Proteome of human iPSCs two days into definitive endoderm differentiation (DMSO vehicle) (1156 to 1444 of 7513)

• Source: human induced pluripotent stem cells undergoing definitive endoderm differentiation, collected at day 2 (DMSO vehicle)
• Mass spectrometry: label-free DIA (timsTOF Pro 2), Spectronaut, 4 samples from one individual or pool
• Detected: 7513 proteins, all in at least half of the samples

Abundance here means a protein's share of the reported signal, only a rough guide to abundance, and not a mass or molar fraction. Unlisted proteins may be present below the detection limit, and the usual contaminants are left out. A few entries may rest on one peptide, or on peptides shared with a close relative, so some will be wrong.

| rank | gene | protein id | amount (%) | seen in |
| --- | --- | --- | --- | --- |
| 1156 | IDE | P14735 | 0.014 | 4/4 |
| 1157 | CYB5B | O43169 | 0.014 | 4/4 |
| 1158 | PNPT1 | Q8TCS8 | 0.014 | 4/4 |
| 1159 | MAPK1 | P28482 | 0.014 | 4/4 |
| 1160 | VPS4A | Q9UN37 | 0.014 | 4/4 |
| 1161 | RCC1 | P18754 | 0.014 | 4/4 |
| 1162 | SMARCE1 | Q969G3 | 0.014 | 4/4 |
| 1163 | CYC1 | P08574 | 0.014 | 4/4 |
| 1164 | VPS26A | O75436 | 0.014 | 4/4 |
| 1165 | NDUFA9 | Q16795 | 0.014 | 4/4 |
| 1166 | TLN2 | Q9Y4G6 | 0.014 | 4/4 |
| 1167 | PSMC5 | P62195 | 0.014 | 4/4 |
| 1168 | MAD2L1 | Q13257 | 0.014 | 4/4 |
| 1169 | VAMP8 | Q9BV40 | 0.014 | 4/4 |
| 1170 | EDC4 | Q6P2E9 | 0.014 | 4/4 |
| 1171 | WDR12 | Q9GZL7 | 0.014 | 4/4 |
| 1172 | HDAC2 | Q92769 | 0.014 | 4/4 |
| 1173 | RBM17 | Q96I25 | 0.014 | 4/4 |
| 1174 | AGPS | O00116 | 0.014 | 4/4 |
| 1175 | SUPT4H1 | P63272 | 0.014 | 4/4 |
| 1176 | PRPF4 | O43172 | 0.014 | 4/4 |
| 1177 | GLCCI1 | Q86VQ1 | 0.014 | 4/4 |
| 1178 | MTHFD2 | P13995 | 0.014 | 4/4 |
| 1179 | PUS1 | Q9Y606 | 0.014 | 4/4 |
| 1180 | SEC31A | O94979 | 0.014 | 4/4 |
| 1181 | PYCR1 | P32322 | 0.014 | 4/4 |
| 1182 | RIF1 | Q5UIP0 | 0.014 | 4/4 |
| 1183 | OPLAH | O14841 | 0.014 | 4/4 |
| 1184 | NOL11 | Q9H8H0 | 0.014 | 4/4 |
| 1185 | MYL6B | P14649 | 0.014 | 4/4 |
| 1186 | DDAH2 | O95865 | 0.014 | 4/4 |
| 1187 | NDUFA4 | O00483 | 0.014 | 4/4 |
| 1188 | RRM1 | P23921 | 0.014 | 4/4 |
| 1189 | MRPS23 | Q9Y3D9 | 0.014 | 4/4 |
| 1190 | ANKFY1 | Q9P2R3 | 0.013 | 4/4 |
| 1191 | CPNE1 | Q99829 | 0.013 | 4/4 |
| 1192 | PPIH | O43447 | 0.013 | 4/4 |
| 1193 | NCBP2 | P52298 | 0.013 | 4/4 |
| 1194 | UNC45A | Q9H3U1 | 0.013 | 4/4 |
| 1195 | PNO1 | Q9NRX1 | 0.013 | 4/4 |
| 1196 | RHOT2 | Q8IXI1 | 0.013 | 4/4 |
| 1197 | CYP2S1 | Q96SQ9 | 0.013 | 4/4 |
| 1198 | DYNLRB1 | Q9NP97 | 0.013 | 4/4 |
| 1199 | MRPL17 | Q9NRX2 | 0.013 | 4/4 |
| 1200 | CBR3 | O75828 | 0.013 | 4/4 |
| 1201 | TIMM44 | O43615 | 0.013 | 4/4 |
| 1202 | CASP3 | P42574 | 0.013 | 4/4 |
| 1203 | TMSB10 | P63313 | 0.013 | 4/4 |
| 1204 | PAF1 | Q8N7H5 | 0.013 | 4/4 |
| 1205 | MYO1B | O43795 | 0.013 | 4/4 |
| 1206 | FTSJ3 | Q8IY81 | 0.013 | 4/4 |
| 1207 | STAT1 | P42224 | 0.013 | 4/4 |
| 1208 | ARPC3 | O15145 | 0.013 | 4/4 |
| 1209 | IGF2BP2 | Q9Y6M1 | 0.013 | 4/4 |
| 1210 | SUPT6H | Q7KZ85 | 0.013 | 4/4 |
| 1211 | PPP3CA | Q08209 | 0.013 | 4/4 |
| 1212 | DDX47 | Q9H0S4 | 0.013 | 4/4 |
| 1213 | IRGQ | Q8WZA9 | 0.013 | 4/4 |
| 1214 | NSF | P46459 | 0.013 | 4/4 |
| 1215 | SNX1 | Q13596 | 0.013 | 4/4 |
| 1216 | ABCB10 | Q9NRK6 | 0.013 | 4/4 |
| 1217 | EIF1 | P41567 | 0.013 | 4/4 |
| 1218 | LSM12 | Q3MHD2 | 0.013 | 4/4 |
| 1219 | PSMB1 | P20618 | 0.013 | 4/4 |
| 1220 | NOLC1 | Q14978 | 0.013 | 4/4 |
| 1221 | MCMBP | Q9BTE3 | 0.013 | 4/4 |
| 1222 | SKIC3 | Q6PGP7 | 0.013 | 4/4 |
| 1223 | BLVRA | P53004 | 0.013 | 4/4 |
| 1224 | LSG1 | Q9H089 | 0.013 | 4/4 |
| 1225 | HM13 | Q8TCT9 | 0.013 | 4/4 |
| 1226 | STT3A | P46977 | 0.013 | 4/4 |
| 1227 | SNRPB2 | P08579 | 0.013 | 4/4 |
| 1228 | RECQL | P46063 | 0.013 | 4/4 |
| 1229 | ADAR | P55265 | 0.013 | 4/4 |
| 1230 | MT-ATP6 | P00846 | 0.013 | 4/4 |
| 1231 | USO1 | O60763 | 0.013 | 4/4 |
| 1232 | SKIC8 | Q9GZS3 | 0.013 | 4/4 |
| 1233 | GALNT7 | Q86SF2 | 0.013 | 4/4 |
| 1234 | PLEKHO1 | Q53GL0 | 0.013 | 2/4 |
| 1235 | LAMC1 | P11047 | 0.013 | 4/4 |
| 1236 | SMC1A | Q14683 | 0.013 | 4/4 |
| 1237 | NEFH | P12036 | 0.013 | 4/4 |
| 1238 | PNN | Q9H307 | 0.013 | 4/4 |
| 1239 | ATP5F1D | P30049 | 0.013 | 4/4 |
| 1240 | NIPSNAP1 | Q9BPW8 | 0.013 | 4/4 |
| 1241 | STT3B | Q8TCJ2 | 0.013 | 4/4 |
| 1242 | RALB | P11234 | 0.013 | 4/4 |
| 1243 | BOP1 | Q14137 | 0.013 | 4/4 |
| 1244 | AP2M1 | Q96CW1 | 0.013 | 4/4 |
| 1245 | TAF15 | Q92804 | 0.013 | 4/4 |
| 1246 | SAMM50 | Q9Y512 | 0.013 | 4/4 |
| 1247 | DDI2 | Q5TDH0 | 0.013 | 4/4 |
| 1248 | PPP6C | O00743 | 0.013 | 4/4 |
| 1249 | ALDOC | P09972 | 0.013 | 4/4 |
| 1250 | RNF220 | Q5VTB9 | 0.013 | 4/4 |
| 1251 | ASMTL | O95671 | 0.013 | 4/4 |
| 1252 | NUDCD1 | Q96RS6 | 0.013 | 4/4 |
| 1253 | ECH1 | Q13011 | 0.013 | 4/4 |
| 1254 | UBAP2L | Q14157 | 0.013 | 4/4 |
| 1255 | ATAD3A | Q9NVI7 | 0.013 | 4/4 |
| 1256 | BZW2 | Q9Y6E2 | 0.013 | 4/4 |
| 1257 | SLC25A24 | Q6NUK1 | 0.013 | 4/4 |
| 1258 | WDR5 | P61964 | 0.013 | 4/4 |
| 1259 | KTN1 | Q86UP2 | 0.013 | 4/4 |
| 1260 | NCLN | Q969V3 | 0.013 | 4/4 |
| 1261 | TES | Q9UGI8 | 0.013 | 4/4 |
| 1262 | EFHD1 | Q9BUP0 | 0.013 | 4/4 |
| 1263 | ZNF326 | Q5BKZ1 | 0.013 | 4/4 |
| 1264 | KIF11 | P52732 | 0.013 | 4/4 |
| 1265 | GFPT1 | Q06210 | 0.013 | 4/4 |
| 1266 | EIF2B4 | Q9UI10 | 0.013 | 4/4 |
| 1267 | TMCO1 | Q9UM00 | 0.013 | 4/4 |
| 1268 | TSR1 | Q2NL82 | 0.013 | 4/4 |
| 1269 | AP3M1 | Q9Y2T2 | 0.013 | 4/4 |
| 1270 | RAB10 | P61026 | 0.013 | 4/4 |
| 1271 | EEF1E1 | O43324 | 0.013 | 4/4 |
| 1272 | EXOSC3 | Q9NQT5 | 0.013 | 4/4 |
| 1273 | CKMT1A | P12532 | 0.012 | 4/4 |
| 1274 | ARHGEF2 | Q92974 | 0.012 | 4/4 |
| 1275 | MTCH2 | Q9Y6C9 | 0.012 | 4/4 |
| 1276 | POLD1 | P28340 | 0.012 | 4/4 |
| 1277 | BMS1 | Q14692 | 0.012 | 4/4 |
| 1278 | SMARCC1 | Q92922 | 0.012 | 4/4 |
| 1279 | KYAT3 | Q6YP21 | 0.012 | 4/4 |
| 1280 | POLDIP3 | Q9BY77 | 0.012 | 4/4 |
| 1281 | SMARCB1 | Q12824 | 0.012 | 4/4 |
| 1282 | SACM1L | Q9NTJ5 | 0.012 | 4/4 |
| 1283 | COPG2 | Q9UBF2 | 0.012 | 4/4 |
| 1284 | MVD | P53602 | 0.012 | 4/4 |
| 1285 | ITPA | Q9BY32 | 0.012 | 4/4 |
| 1286 | ARPC1B | O15143 | 0.012 | 4/4 |
| 1287 | ARL2 | P36404 | 0.012 | 4/4 |
| 1288 | ITGB1 | P05556 | 0.012 | 4/4 |
| 1289 | DCAF17 | Q5H9S7 | 0.012 | 4/4 |
| 1290 | LARP4 | Q71RC2 | 0.012 | 4/4 |
| 1291 | GMFB | P60983 | 0.012 | 4/4 |
| 1292 | XPO7 | Q9UIA9 | 0.012 | 4/4 |
| 1293 | SON | P18583 | 0.012 | 4/4 |
| 1294 | TOR1AIP1 | Q5JTV8 | 0.012 | 4/4 |
| 1295 | GET4 | Q7L5D6 | 0.012 | 4/4 |
| 1296 | ARL8A | Q96BM9 | 0.012 | 4/4 |
| 1297 | KIF2C | Q99661 | 0.012 | 4/4 |
| 1298 | DKK4 | Q9UBT3 | 0.012 | 4/4 |
| 1299 | MGST2 | Q99735 | 0.012 | 4/4 |
| 1300 | JUP | P14923 | 0.012 | 4/4 |
| 1301 | SRP68 | Q9UHB9 | 0.012 | 4/4 |
| 1302 | BRIX1 | Q8TDN6 | 0.012 | 4/4 |
| 1303 | SCFD1 | Q8WVM8 | 0.012 | 4/4 |
| 1304 | PSMD7 | P51665 | 0.012 | 4/4 |
| 1305 | ITGB5 | P18084 | 0.012 | 4/4 |
| 1306 | ERH | P84090 | 0.012 | 4/4 |
| 1307 | ADD2 | P35612 | 0.012 | 4/4 |
| 1308 | MAP1A | P78559 | 0.012 | 4/4 |
| 1309 | MSH3 | P20585 | 0.012 | 4/4 |
| 1310 | EXOSC10 | Q01780 | 0.012 | 4/4 |
| 1311 | ATP6V1A | P38606 | 0.012 | 4/4 |
| 1312 | PDS5B | Q9NTI5 | 0.012 | 4/4 |
| 1313 | GTPBP1 | O00178 | 0.012 | 4/4 |
| 1314 | ACTR1A | P61163 | 0.012 | 4/4 |
| 1315 | SPIN2A/SPIN2B | Q99865 | 0.012 | 4/4 |
| 1316 | WDR36 | Q8NI36 | 0.012 | 4/4 |
| 1317 | SARS2 | Q9NP81 | 0.012 | 4/4 |
| 1318 | PDCD6IP | Q8WUM4 | 0.012 | 4/4 |
| 1319 | OCIAD2 | Q56VL3 | 0.012 | 4/4 |
| 1320 | SEPTIN9 | Q9UHD8 | 0.012 | 4/4 |
| 1321 | DCTN2 | Q13561 | 0.012 | 4/4 |
| 1322 | AXL | P30530 | 0.012 | 4/4 |
| 1323 | SRC | P12931 | 0.012 | 4/4 |
| 1324 | SUPT5H | O00267 | 0.012 | 4/4 |
| 1325 | ARID3A | Q99856 | 0.012 | 4/4 |
| 1326 | TMX2 | Q9Y320 | 0.012 | 4/4 |
| 1327 | TCERG1 | O14776 | 0.012 | 4/4 |
| 1328 | CELF1 | Q92879 | 0.012 | 4/4 |
| 1329 | PLEC | Q15149 | 0.012 | 4/4 |
| 1330 | HOOK1 | Q9UJC3 | 0.012 | 4/4 |
| 1331 | CIAPIN1 | Q6FI81 | 0.012 | 4/4 |
| 1332 | PSMB6 | P28072 | 0.012 | 4/4 |
| 1333 | TXNRD1 | Q16881 | 0.012 | 4/4 |
| 1334 | UBE2E2 | Q96LR5 | 0.012 | 4/4 |
| 1335 | CRABP2 | P29373 | 0.012 | 4/4 |
| 1336 | TPM1 | P09493 | 0.012 | 4/4 |
| 1337 | CHORDC1 | Q9UHD1 | 0.012 | 4/4 |
| 1338 | RBM12 | Q9NTZ6 | 0.012 | 4/4 |
| 1339 | POU5F1 | Q01860 | 0.012 | 4/4 |
| 1340 | GPC4 | O75487 | 0.012 | 4/4 |
| 1341 | ARID1A | O14497 | 0.012 | 4/4 |
| 1342 | AFG3L2 | Q9Y4W6 | 0.012 | 4/4 |
| 1343 | NCAPH | Q15003 | 0.012 | 4/4 |
| 1344 | MRTO4 | Q9UKD2 | 0.012 | 4/4 |
| 1345 | RPL7L1 | Q6DKI1 | 0.012 | 4/4 |
| 1346 | YLPM1 | P49750 | 0.012 | 4/4 |
| 1347 | NIFK | Q9BYG3 | 0.012 | 4/4 |
| 1348 | HIP1 | O00291 | 0.012 | 4/4 |
| 1349 | DIAPH1 | O60610 | 0.012 | 4/4 |
| 1350 | GNL2 | Q13823 | 0.012 | 4/4 |
| 1351 | WDR82 | Q6UXN9 | 0.012 | 4/4 |
| 1352 | SEPTIN11 | Q9NVA2 | 0.012 | 4/4 |
| 1353 | MFSD10 | Q14728 | 0.012 | 4/4 |
| 1354 | SRI | P30626 | 0.012 | 4/4 |
| 1355 | PGAM5 | Q96HS1 | 0.012 | 4/4 |
| 1356 | GCA | P28676 | 0.012 | 4/4 |
| 1357 | ZFYVE16 | Q7Z3T8 | 0.012 | 4/4 |
| 1358 | ABCF1 | Q8NE71 | 0.012 | 4/4 |
| 1359 | SLC25A20 | O43772 | 0.012 | 4/4 |
| 1360 | PITPNB | P48739 | 0.012 | 4/4 |
| 1361 | VMA21 | Q3ZAQ7 | 0.012 | 4/4 |
| 1362 | IWS1 | Q96ST2 | 0.012 | 4/4 |
| 1363 | TECR | Q9NZ01 | 0.012 | 4/4 |
| 1364 | MPST | P25325 | 0.012 | 4/4 |
| 1365 | PDK1 | Q15118 | 0.012 | 4/4 |
| 1366 | SHMT1 | P34896 | 0.012 | 4/4 |
| 1367 | UFL1 | O94874 | 0.012 | 4/4 |
| 1368 | RBPMS | Q93062 | 0.012 | 4/4 |
| 1369 | DPP3 | Q9NY33 | 0.012 | 4/4 |
| 1370 | UTP20 | O75691 | 0.012 | 4/4 |
| 1371 | CSTF2 | P33240 | 0.012 | 4/4 |
| 1372 | DNMT1 | P26358 | 0.012 | 4/4 |
| 1373 | SEC23IP | Q9Y6Y8 | 0.012 | 4/4 |
| 1374 | ITGA5 | P08648 | 0.012 | 4/4 |
| 1375 | ARF6 | P62330 | 0.012 | 4/4 |
| 1376 | GRAMD1C | Q8IYS0 | 0.012 | 4/4 |
| 1377 | TIAL1 | Q01085 | 0.012 | 4/4 |
| 1378 | CER1 | O95813 | 0.012 | 4/4 |
| 1379 | NECTIN2 | Q92692 | 0.012 | 4/4 |
| 1380 | MACROH2A1 | O75367 | 0.012 | 4/4 |
| 1381 | RAB3B | P20337 | 0.011 | 4/4 |
| 1382 | TBXT | O15178 | 0.011 | 4/4 |
| 1383 | FGF17 | O60258 | 0.011 | 4/4 |
| 1384 | CDC123 | O75794 | 0.011 | 4/4 |
| 1385 | CHLSN | Q9BRJ6 | 0.011 | 4/4 |
| 1386 | EXOSC9 | Q06265 | 0.011 | 4/4 |
| 1387 | UQCRQ | O14949 | 0.011 | 4/4 |
| 1388 | ARSL | P51690 | 0.011 | 4/4 |
| 1389 | IARS2 | Q9NSE4 | 0.011 | 4/4 |
| 1390 | AAMP | Q13685 | 0.011 | 4/4 |
| 1391 | PPID | Q08752 | 0.011 | 4/4 |
| 1392 | TAX1BP3 | O14907 | 0.011 | 4/4 |
| 1393 | LARP1 | Q6PKG0 | 0.011 | 4/4 |
| 1394 | PCMTD2 | Q9NV79 | 0.011 | 4/4 |
| 1395 | CZIB | Q9NWV4 | 0.011 | 4/4 |
| 1396 | PDLIM7 | Q9NR12 | 0.011 | 4/4 |
| 1397 | PHF6 | Q8IWS0 | 0.011 | 4/4 |
| 1398 | PSMD9 | O00233 | 0.011 | 4/4 |
| 1399 | RFC2 | P35250 | 0.011 | 4/4 |
| 1400 | GPX4 | P36969 | 0.011 | 4/4 |
| 1401 | PTTG1IP | P53801 | 0.011 | 4/4 |
| 1402 | DNAJC11 | Q9NVH1 | 0.011 | 4/4 |
| 1403 | PDCL | Q13371 | 0.011 | 4/4 |
| 1404 | CMAS | Q8NFW8 | 0.011 | 4/4 |
| 1405 | PFDN2 | Q9UHV9 | 0.011 | 4/4 |
| 1406 | CFAP47 | Q6ZTR5 | 0.011 | 4/4 |
| 1407 | POLR1C | O15160 | 0.011 | 4/4 |
| 1408 | BDH2 | Q9BUT1 | 0.011 | 4/4 |
| 1409 | RBM25 | P49756 | 0.011 | 4/4 |
| 1410 | MRPL37 | Q9BZE1 | 0.011 | 4/4 |
| 1411 | PGM2 | Q96G03 | 0.011 | 4/4 |
| 1412 | OLA1 | Q9NTK5 | 0.011 | 4/4 |
| 1413 | CCZ1B/CCZ1 | P86790 | 0.011 | 4/4 |
| 1414 | UFM1 | P61960 | 0.011 | 4/4 |
| 1415 | RAVER1 | Q8IY67 | 0.011 | 4/4 |
| 1416 | SYPL1 | Q16563 | 0.011 | 4/4 |
| 1417 | MOGS | Q13724 | 0.011 | 4/4 |
| 1418 | DNAJA1 | P31689 | 0.011 | 4/4 |
| 1419 | CDKAL1 | Q5VV42 | 0.011 | 4/4 |
| 1420 | ATP6V0A1 | Q93050 | 0.011 | 4/4 |
| 1421 | RBM4 | Q9BWF3 | 0.011 | 4/4 |
| 1422 | POLE | Q07864 | 0.011 | 4/4 |
| 1423 | MYEF2 | Q9P2K5 | 0.011 | 4/4 |
| 1424 | OPA1 | O60313 | 0.011 | 4/4 |
| 1425 | PMS1 | P54277 | 0.011 | 4/4 |
| 1426 | ACTL6A | O96019 | 0.011 | 4/4 |
| 1427 | ZC3H15 | Q8WU90 | 0.011 | 4/4 |
| 1428 | MRPL41 | Q8IXM3 | 0.011 | 4/4 |
| 1429 | RAD21 | O60216 | 0.011 | 4/4 |
| 1430 | YKT6 | O15498 | 0.011 | 4/4 |
| 1431 | MRPS7 | Q9Y2R9 | 0.011 | 4/4 |
| 1432 | SART3 | Q15020 | 0.011 | 4/4 |
| 1433 | ENSA | O43768 | 0.011 | 4/4 |
| 1434 | TOMM70 | O94826 | 0.011 | 4/4 |
| 1435 | PAK1 | Q13153 | 0.011 | 4/4 |
| 1436 | NUP88 | Q99567 | 0.011 | 4/4 |
| 1437 | LMNA | P02545 | 0.011 | 4/4 |
| 1438 | VRK1 | Q99986 | 0.011 | 4/4 |
| 1439 | SMU1 | Q2TAY7 | 0.011 | 4/4 |
| 1440 | SPCS2 | Q15005 | 0.011 | 4/4 |
| 1441 | SMPD4 | Q9NXE4 | 0.011 | 4/4 |
| 1442 | EXOSC6 | Q5RKV6 | 0.011 | 4/4 |
| 1443 | SH3PXD2B | A1X283 | 0.011 | 4/4 |
| 1444 | DHX37 | Q8IY37 | 0.011 | 4/4 |